## Homo sapiens FASTKD2 – FAST kinase domain-containing protein 2, mitochondrial [Q9NYY8] (entries 1 to 299 of 598)

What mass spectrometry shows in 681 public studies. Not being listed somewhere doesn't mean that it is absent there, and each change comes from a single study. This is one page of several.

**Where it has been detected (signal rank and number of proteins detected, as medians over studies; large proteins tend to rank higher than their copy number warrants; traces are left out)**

  SNU-423 cells; no. 140 of 6600 (1 study)
  Hep3B2.1-7 cells; no. 390 of 6600 (1 study)
  cultured breast cell line; no. 980 of 6900 (1 study)
  A375R cells; no. 1000 of 5600 (1 study)
  MEL202 R625G-DEG cells; no. 1200 of 7900 (1 study)
  NCI-H23 cells; no. 1100 of 6100 (2 studies, 950 to 1200)
  KYSE-270 cells; no. 1300 of 8300 (1 study)
  RH36 cells; no. 930 of 4300 (1 study)
  SU.86.86 cells; no. 1300 of 7900 (1 study)
  1321N1 cells; no. 1600 of 11000 (1 study)
  N/TERT-1 keratinocytes; no. 1300 of 6900 (1 study)
  1BR3-hTERT cells; no. 1400 of 7400 (1 study)
  Flp-In T-REx 293 cells; no. 1500 of 8300 (1 study)
  OV231 cells; no. 1400 of 7200 (1 study)
  A549 cells (Homo sapiens with Human adenovirus C serotype 5); no. 1300 of 5600 (1 study)
  fibroblasts (Homo sapiens with Human betaherpesvirus 5); no. 1500 of 6900 (1 study)
  colorectal tumor; no. 1400 of 6100 (3 studies, 1100 to 5200)
  pluripotent stem cells; no. 1400 of 5600 (1 study)
  D283 Med cells; no. 1800 of 9600 (1 study)
  BLM cells; no. 1700 of 7700 (1 study)
  LS180 cells; no. 2000 of 11000 (1 study)
  RD cells; no. 1700 of 7700 (2 studies, 830 to 2600)
  hESC-derived organoids; no. 1600 of 7200 (1 study)
  CHLA-266 cells; no. 1000 of 2700 (1 study)
  CCRF-CEM cells; no. 1200 of 3600 (1 study)
  subcutaneous adipose tissue; no. 1200 of 3900 (1 study)
  SCaBER cells; no. 1400 of 5400 (1 study)
  PSN1 cells; no. 1900 of 8900 (1 study)
  cancer cell lines; no. 1600 of 6600 (1 study)
  AGS cells; no. 1400 of 5300 (3 studies, 1400 to 3900)
  VM-Cub-1 cells; no. 1000 of 2400 (1 study)
  mammary epithelial and breast cancer cell lines; no. 1400 of 4300 (1 study)
  low-grade serous ovarian cancer cells; no. 1200 of 3400 (1 study)
  Caco-2 cells; no. 1600 of 5700 (4 studies, 680 to 2100)
  A549 cells (Homo sapiens with Simian adenovirus Y25 with Severe acute respiratory syndrome coronavirus 2); no. 1700 of 6400 (1 study)
  143B cells; no. 1500 of 4500 (1 study)
  RKO cells; no. 1600 of 5600 (8 studies, middle half 1400 to 1800)
  lymphoma cell lines; no. 2100 of 9100 (1 study)
  tumor pericytes; no. 1600 of 5600 (1 study)
  NALM-6 cells; no. 2000 of 8100 (1 study)
  PEER cells; no. 1300 of 3400 (1 study)
  HCCLM3 cells; no. 1700 of 5800 (1 study)
  PEO1 cells; no. 1800 of 6300 (1 study)
  SK-MEL-147 cells; no. 2100 of 8000 (1 study)
  embryonic stem cells; no. 2000 of 7200 (5 studies, 1900 to 3300)
  HPAC cells; no. 1800 of 6100 (1 study)
  SNU-C5 cells (Homo sapiens with Escherichia coli); no. 2300 of 9100 (1 study)
  naive pluripotent stem cells; no. 1600 of 4300 (1 study)
  U2OS cells; no. 1900 of 5900 (16 studies, middle half 1600 to 2400)
  BT12 cells; no. 1200 of 2400 (1 study)
  RT-112 cells; no. 1200 of 2600 (1 study)
  Huh7 cells (Homo sapiens with Severe acute respiratory syndrome coronavirus 2); no. 2100 of 7600 (1 study)
  H4 cells; no. 1800 of 5100 (1 study)
  NCI-H1975 cells; no. 2200 of 7900 (1 study)
  LOUCY cells; no. 1500 of 3600 (1 study)
  P12-ICHIKAWA cells; no. 1400 of 3300 (1 study)
  SK-HEP-1 cells; no. 1500 of 3600 (1 study)
  HaCaT cells; no. 2300 of 8400 (3 studies, 1900 to 4100)
  HPB-ALL cells; no. 1400 of 3200 (1 study)
  TT cells; no. 2300 of 8100 (1 study)
  MelJuSo cells; no. 2100 of 6700 (1 study)
  HMC3 cells; no. 2300 of 8100 (2 studies, 2200 to 2400)
  2-cell embryo; no. 2000 of 6100 (1 study)
  SNU-C5 cells; no. 2300 of 8000 (1 study)
  K562 cells; no. 2000 of 6200 (20 studies, middle half 1600 to 2800)
  blastocyst; no. 1900 of 5800 (1 study)
  ACHN cells; no. 1500 of 3400 (1 study)
  SUP-T1 cells; no. 1400 of 3100 (1 study)
  induced pluripotent stem cells; no. 2300 of 7800 (13 studies, middle half 2000 to 2700)
  Caco-2 cells (Homo sapiens with Severe acute respiratory syndrome coronavirus 2); no. 2000 of 5900 (2 studies, 1900 to 2100)
  HMy2.C1R cells; no. 2300 of 7700 (1 study)
  293T cells; no. 2300 of 7600 (1 study)
  Calu-3 cells; no. 2200 of 7400 (2 studies, 1700 to 2800)
  NCI-H660 cells; no. 2500 of 9500 (1 study)
  K029A cells; no. 2100 of 6600 (1 study)
  MOLT-16 cells; no. 1500 of 3400 (1 study)
  U-87 MG cells; no. 2300 of 7900 (2 studies)
  giant cell tumor of bone cells; no. 2200 of 7000 (1 study)
  NT2 cells; no. 2100 of 6100 (2 studies, 900 to 3200)
  MCF7 and T47D cells; no. 2300 of 7400 (1 study)
  OE33 cells; no. 1800 of 4600 (2 studies)
  HL-60 cells; no. 2000 of 5700 (3 studies, 1900 to 3300)
  MCF10A cells; no. 2200 of 6800 (6 studies, 1700 to 3100)
  WM239A cells; no. 2300 of 7200 (1 study)
  LNCaP cells; no. 2100 of 6100 (6 studies, 1200 to 2700)
  293T cells (Homo sapiens with Severe acute respiratory syndrome coronavirus 2); no. 2300 of 7600 (1 study)
  NCI-H929 cells; no. 2500 of 8500 (1 study)
  MIA PaCa-2 cells; no. 2100 of 6100 (9 studies, middle half 1700 to 2300)
  HCT116 cells; no. 2100 of 5700 (28 studies, middle half 1700 to 2300)
  cultured cancer cells; no. 2500 of 8300 (1 study)
  NCI-H1568 cells; no. 2300 of 7200 (1 study)
  OV81.2 cells; no. 2300 of 7200 (1 study)
  germinal vesicle oocytes; no. 2200 of 6000 (1 study)
  OVCAR-3 cells; no. 2600 of 8700 (2 studies, 1900 to 3300)
  B-ALL cells; no. 1200 of 1800 (1 study)
  BE(2)-C cells; no. 2400 of 7400 (1 study)
  SET-2 cells; no. 2100 of 5900 (1 study)
  prostate cancer cells; no. 2400 of 7100 (3 studies, 770 to 2900)
  Huh7 cells (Homo sapiens with MERS coronavirus); no. 2300 of 6900 (1 study)
  HEK293T cells (Homo sapiens with Severe acute respiratory syndrome coronavirus 2); no. 2000 of 5200 (1 study)
  MDA-MB-231-LM2 cells; no. 2100 of 5600 (1 study)
  Patu-T cells; no. 1500 of 2800 (1 study)
  pancreatic cancer cells; no. 2200 of 6300 (3 studies, 1300 to 2300)
  HaCaT cells (Homo sapiens with Human alphaherpesvirus 1); no. 2200 of 5800 (1 study)
  A375 cells; no. 2200 of 6100 (9 studies, middle half 2000 to 2700)
  HPNE cells; no. 2000 of 4900 (1 study)
  SCC-25 cells; no. 1600 of 3300 (1 study)
  SW1463 cells; no. 2600 of 8600 (1 study)
  LS1034 cells; no. 2500 of 7900 (1 study)
  SK-BR-3 cells; no. 2100 of 5600 (1 study)
  SK-MEL-28 cells; no. 2400 of 7000 (2 studies, 2000 to 2900)
  umbilical vein endothelial cells; no. 2300 of 5900 (2 studies, 1200 to 3300)
  ERα-CALUX cells; no. 2000 of 4700 (1 study)
  DKFZ-BT40 cells; no. 2200 of 5600 (1 study)
  T-REx-293 cells; no. 2500 of 7100 (2 studies)
  HT-1080 cells; no. 2100 of 5000 (5 studies, 840 to 2400)
  A431 cells; no. 2700 of 8000 (2 studies, 2300 to 3000)
  JHOC-5 cells; no. 2500 of 6900 (2 studies, 2000 to 3000)
  Calu-3 cells (Homo sapiens with Severe acute respiratory syndrome coronavirus 2); no. 2600 of 7400 (3 studies, 2000 to 2900)
  SK-MEL-2 cells; no. 2500 of 6600 (1 study)
  osteosarcoma cells; no. 2600 of 7100 (1 study)
  451Lu cells; no. 1900 of 4000 (1 study)
  A549 cells (Homo sapiens with Influenza B virus); no. 2200 of 5300 (1 study)
  KM12 cells; no. 2300 of 5500 (2 studies, 1800 to 2700)
  H1299 cells; no. 2600 of 7300 (3 studies, 2600 to 3900)
  HEK293 cells; no. 2500 of 6800 (37 studies, middle half 2100 to 3200)
  HepG2 cells; no. 2400 of 6000 (18 studies, middle half 1600 to 2900)
  fibroblasts; no. 2700 of 7300 (3 studies, 2200 to 3300)
  OECM-1 cells; no. 2600 of 6700 (1 study)
  A549 cells (Homo sapiens with Influenza A virus); no. 2900 of 8600 (3 studies, 1900 to 3600)
  renal proximal tubular epithelial cells; no. 2700 of 7500 (1 study)
  COR-L24 cells; no. 2900 of 8500 (1 study)
  N/TERT keratinocytes; no. 2200 of 4700 (1 study)
  A2780 cells; no. 2800 of 7600 (2 studies, 2500 to 3000)
  foreskin fibroblasts; no. 3000 of 9000 (1 study)
  A549 cells (Homo sapiens with Severe acute respiratory syndrome coronavirus 2); no. 2300 of 5200 (2 studies, 1800 to 2800)
  Expi293F cells; no. 1900 of 3400 (1 study)
  PC-3 and PC-3M cells; no. 1600 of 2600 (1 study)
  exocrine pancreas; no. 2400 of 5800 (2 studies, 840 to 4000)
  renal proximal tubular epithelial cells (Homo sapiens with BK polyomavirus); no. 2800 of 7500 (1 study)
  EGI-1 cells; no. 2400 of 5800 (1 study)
  left ventricle; no. 2600 of 6700 (2 studies, 2600 to 2700)
  A549 cells; no. 2600 of 6500 (24 studies, middle half 2300 to 3000)
  MDA-MB-468 cells; no. 2500 of 6200 (4 studies, 2100 to 2600)
  adrenal gland; no. 2700 of 6900 (2 studies)
  MEG-01 cells; no. 2800 of 7300 (2 studies, 2100 to 3400)
  gastric cancer cell lines; no. 2800 of 7500 (1 study)
  UMRC-2 cells; no. 1600 of 2400 (1 study)
  urothelial cells (Homo sapiens with BK polyomavirus); no. 2800 of 7500 (1 study)
  HEK293T cells; no. 2600 of 6300 (27 studies, middle half 2100 to 2900)
  right atrial appendage; no. 2000 of 3900 (1 study)
  MCF-7 cells; no. 2800 of 7300 (12 studies, middle half 2200 to 3900)
  trophectoderm-like cells; no. 3100 of 8600 (1 study)
  T47D cells; no. 2500 of 5900 (3 studies, 2400 to 4600)
  bone marrow stromal stem cells; no. 2000 of 3700 (1 study)
  NLF cells; no. 2000 of 3600 (1 study)
  SD-1 cells; no. 2500 of 5700 (1 study)
  glioblastoma stem cells; no. 1800 of 2900 (2 studies, 1600 to 2100)
  HEK293 Flp-In cells; no. 3100 of 8400 (1 study)
  SW480 and SW620 cells; no. 2000 of 3700 (1 study)
  cholangiocytes; no. 2900 of 7500 (1 study)
  HBEC3-KT cells; no. 2300 of 4600 (1 study)
  iPSC-derived cardiomyocytes; no. 3100 of 8500 (2 studies, 2800 to 3400)
  THP-1 macrophages (Homo sapiens with Vaccinia virus); no. 2900 of 7200 (1 study)
  KG-1 cells; no. 2600 of 6000 (1 study)
  MNT-1 cells; no. 2600 of 5800 (2 studies, 2000 to 3200)
  iPSC-derived neurons; no. 2800 of 6900 (5 studies, 1900 to 4500)
  NCI-H292 cells; no. 2600 of 6000 (1 study)
  OCI-Ly1 cells; no. 3000 of 7900 (1 study)
  BT-20 cells; no. 3100 of 8100 (1 study)
  A549-ACE2 cells (Homo sapiens with Severe acute respiratory syndrome-related coronavirus); no. 2600 of 5700 (1 study)
  PC-3 cells; no. 2800 of 6600 (8 studies, middle half 2800 to 2900)
  A549-hACE2 cells (Homo sapiens with Severe acute respiratory syndrome coronavirus 2); no. 2800 of 6700 (1 study)
  CuFi-5 cells; no. 2100 of 3700 (1 study)
  Ramos cells; no. 2800 of 6600 (3 studies, 2300 to 3000)
  U251 cells; no. 2800 of 6600 (2 studies, 2500 to 3200)
  urothelial cells; no. 3000 of 7500 (1 study)
  LM3 cells; no. 2500 of 5300 (1 study)
  A549-hACE2 cells; no. 2800 of 6700 (1 study)
  bone marrow mesenchymal stem cells; no. 2900 of 7100 (1 study)
  glioblastoma primary cells; no. 2000 of 3200 (1 study)
  LPS141 cells; no. 3200 of 8200 (1 study)
  LS174T cells; no. 2400 of 4700 (2 studies, 1900 to 2900)
  MAST109 cells; no. 3300 of 8700 (1 study)
  A-498 cells; no. 2600 of 5300 (2 studies, 2300 to 2900)
  GP2d cells; no. 2800 of 6200 (1 study)
  SK-N-BE(2)-C cells; no. 2400 of 4700 (1 study)
  MM6 cells; no. 2700 of 5900 (1 study)
  WaGa cells (Homo sapiens with Merkel cell polyomavirus); no. 2300 of 4200 (1 study)
  H460 cells; no. 2400 of 4800 (2 studies, 1800 to 3100)
  TIG-3 cells; no. 2900 of 6700 (1 study)
  JJN-3 cells; no. 3300 of 8400 (1 study)
  C3A cells; no. 2100 of 3400 (1 study)
  BT40 cells; no. 2400 of 4600 (1 study)
  CD4+ T cells; no. 3100 of 7700 (2 studies, 1500 to 4800)
  kidney tubular epithelial cells; no. 3400 of 9200 (1 study)
  bladder cancer cell lines; no. 2500 of 4900 (1 study)
  SaOS-2 cells; no. 2600 of 5400 (2 studies, 2400 to 2900)
  interventricular septum; no. 2700 of 5400 (1 study)
  SUM159PT cells; no. 2700 of 5600 (5 studies, 1800 to 3600)
  HSMM-C3 cells; no. 2300 of 4100 (1 study)
  TEX cells; no. 3000 of 6800 (1 study)
  hTERT RPE-1 cells; no. 3200 of 7800 (2 studies, 2400 to 4000)
  A549-ACE2 cells (Homo sapiens with Severe acute respiratory syndrome coronavirus 2); no. 2700 of 5700 (3 studies, 2600 to 2900)
  AsPC-1 cells; no. 2600 of 5300 (2 studies, 2500 to 2800)
  THP-1 cells; no. 2800 of 6100 (8 studies, middle half 2400 to 3100)
  22Rv1 cells; no. 2600 of 5200 (7 studies, 1700 to 3200)
  DKFZ-BT66 cells; no. 2800 of 5700 (1 study)
  SIG-M5 cells; no. 2800 of 5800 (1 study)
  HSC-6 cells; no. 2100 of 3200 (1 study)
  cancer-associated fibroblasts; no. 2900 of 6400 (1 study)
  neural progenitor cells; no. 3200 of 7500 (2 studies, 2700 to 3600)
  HT-29 cells; no. 3200 of 7500 (5 studies, 1600 to 4300)
  A549-ACE2 cells; no. 2800 of 5700 (3 studies, 2600 to 3000)
  LNCaP AI cells; no. 3000 of 6700 (1 study)
  BxPC-3 cells; no. 2100 of 3400 (2 studies, 2100 to 2200)
  KM12SM cells; no. 3000 of 6700 (1 study)
  iPSC-derived cortical neurons; no. 2500 of 4600 (1 study)
  Huh7 cells; no. 3200 of 7400 (9 studies, middle half 2800 to 3600)
  AC16 cells; no. 3000 of 6500 (2 studies, 2900 to 3100)
  SK-N-BE(2) cells (Homo sapiens with Human alphaherpesvirus 3); no. 2800 of 5600 (1 study)
  colon cancer cells; no. 2900 of 6100 (1 study)
  ES-2 cells; no. 2600 of 4800 (1 study)
  cultured adipocytes; no. 2900 of 6000 (1 study)
  retinal pigment epithelium; no. 3100 of 7100 (1 study)
  HepAD38 cells; no. 2500 of 4400 (1 study)
  Panc 10.05 cells; no. 2800 of 5500 (1 study)
  HEK293A cells; no. 2500 of 4400 (1 study)
  colorectal cancer organoids; no. 3000 of 6300 (2 studies, 2600 to 3300)
  trophoblast stem cells; no. 2700 of 5200 (2 studies, 2500 to 3000)
  prostate tumor orthograft (Homo sapiens with Mus musculus); no. 2000 of 3000 (1 study)
  A673 cells; no. 2900 of 5900 (2 studies, 2800 to 3000)
  SW480 cells; no. 3300 of 7400 (6 studies, 2800 to 4100)
  NB4 cells; no. 2900 of 6000 (1 study)
  fibroblasts (Homo sapiens with Murine respirovirus); no. 3200 of 7300 (1 study)
  MRC-5 cells (Homo sapiens with Simian adenovirus Y25 with Severe acute respiratory syndrome coronavirus 2); no. 2900 of 5900 (1 study)
  PLB-985 cells; no. 2900 of 5900 (1 study)
  KG-1a cells; no. 3000 of 6000 (1 study)
  Ishikawa cells; no. 3200 of 6800 (1 study)
  heart left ventricle; no. 3200 of 6800 (2 studies, 2900 to 3400)
  KCNR cells; no. 3600 of 8700 (1 study)
  A431/CCKBR cells; no. 2300 of 3500 (1 study)
  granulosa cells; no. 2400 of 4000 (2 studies, 2100 to 2800)
  SH-SY5Y cells; no. 3400 of 7500 (12 studies, middle half 2500 to 3800)
  THP-1 macrophages; no. 3100 of 6300 (2 studies, 2900 to 3200)
  MRC-5 cells; no. 3000 of 5900 (1 study)
  H441 cells; no. 3400 of 7700 (2 studies, 3300 to 3500)
  ovarian clear cell carcinoma cells; no. 3000 of 6100 (1 study)
  EBC-1 cells; no. 3300 of 7100 (1 study)
  GAMG cells; no. 3200 of 7000 (2 studies, 3200 to 3300)
  HEL92.1.7 cells; no. 3000 of 5800 (1 study)
  neural stem cells; no. 3600 of 8400 (2 studies, 3500 to 3600)
  CD8+ CAR-T cells; no. 3100 of 6400 (1 study)
  MM.1S cells; no. 3200 of 6800 (5 studies, 2800 to 3600)
  GSC456 glioblastoma stem cells; no. 3300 of 7000 (1 study)
  UPMM3 cells; no. 2200 of 3200 (1 study)
  acute myeloid leukemia cells; no. 2600 of 4300 (1 study)
  Jurkat cells; no. 3200 of 6500 (11 studies, middle half 2400 to 3500)
  SKM-1 cells; no. 3000 of 6000 (1 study)
  iPSC-derived cardiac cells; no. 3300 of 6800 (1 study)
  NB1 cells; no. 3600 of 8300 (2 studies, 3300 to 3900)
  EOL-1 cells; no. 3000 of 5900 (1 study)
  MDA-MB-231 cells; no. 3100 of 6200 (15 studies, middle half 2800 to 3600)
  keratinocytes; no. 2600 of 4200 (1 study)
  OKF6/TERT1 cells; no. 2600 of 4100 (1 study)
  HAP1 cells; no. 3400 of 7000 (6 studies, 1800 to 5000)
  myocardium; no. 3100 of 6000 (1 study)
  NBL-S cells; no. 2500 of 3900 (1 study)
  KM12C cells; no. 3300 of 6800 (1 study)
  DU145 cells; no. 3200 of 6200 (2 studies, 2000 to 4400)
  Ewing sarcoma cells; no. 3500 of 7300 (1 study)
  BT-474 cells; no. 3200 of 6100 (3 studies, 2000 to 3300)
  dermal microvascular endothelial cells; no. 3300 of 6700 (2 studies, 3000 to 3700)
  enteroids; no. 3300 of 6300 (1 study)
  U937 cells; no. 3200 of 6100 (4 studies, 2900 to 4100)
  induced hepatocytes; no. 3200 of 5900 (1 study)
  HUVEC-CS cells; no. 3200 of 5900 (1 study)
  kidney tubulointerstitium; no. 3400 of 6800 (1 study)
  Mono-Mac-6 cells; no. 3200 of 6000 (1 study)
  glioblastoma cells; no. 3400 of 6800 (4 studies, 2200 to 3800)
  SW620 cells; no. 3400 of 6800 (3 studies, 2900 to 3700)
  fibroblasts (Homo sapiens with human cytomegalovirus); no. 3400 of 6600 (1 study)
  OCI-AML5 cells; no. 3200 of 5900 (1 study)
  SW1990 cells; no. 3500 of 7000 (1 study)
  liver sinusoidal endothelial cells; no. 3400 of 6800 (1 study)
  SK-OV-3 cells; no. 2900 of 4800 (1 study)
  melanoma cells; no. 3600 of 7400 (1 study)
  QBI-293 cells; no. 3500 of 7000 (1 study)
  Mast97 cells; no. 3900 of 8700 (1 study)
  Flp-In 293 cells; no. 3700 of 7700 (1 study)
  UT-7 cells; no. 3200 of 5900 (1 study)
  BT-549 cells; no. 3600 of 7200 (2 studies, 2700 to 4500)
  SKOV3-IP1 cells; no. 3400 of 6300 (1 study)
  iPSC-derived endothelial cells; no. 3500 of 6700 (1 study)
  U1 cells (Homo sapiens with Human immunodeficiency virus 1); no. 3400 of 6400 (1 study)
  colorectal adenoma; no. 3400 of 6300 (2 studies, 3100 to 3700)
  OCI-AML2 cells; no. 3100 of 5200 (2 studies, 2800 to 3400)
  induced neurons; no. 3700 of 7600 (3 studies, 3600 to 4200)
  neuroblastoma cells; no. 2600 of 3800 (1 study)